**CHLRE_13g605850v5 (Uncharacterized protein), Chlamydomonas reinhardtii**

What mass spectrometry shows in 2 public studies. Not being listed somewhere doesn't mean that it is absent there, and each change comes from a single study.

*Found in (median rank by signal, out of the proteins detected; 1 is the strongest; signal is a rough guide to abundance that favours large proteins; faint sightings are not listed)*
  cultured cells: no. 5700 of 11000 (1 study)

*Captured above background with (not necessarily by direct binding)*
  anti-HA pull-downs from Chlamydomonas reinhardtii cells | HA-tagged uL5 pull-down (chloramphenicol) vs untagged control pull-down | 9.6-fold (n=3)
  anti-HA pull-downs from Chlamydomonas reinhardtii cells | HA-tagged uS3 pull-down (chloramphenicol) vs wild-type untagged control pull-down | quantified only in uS3 chloramphenicol (n=3)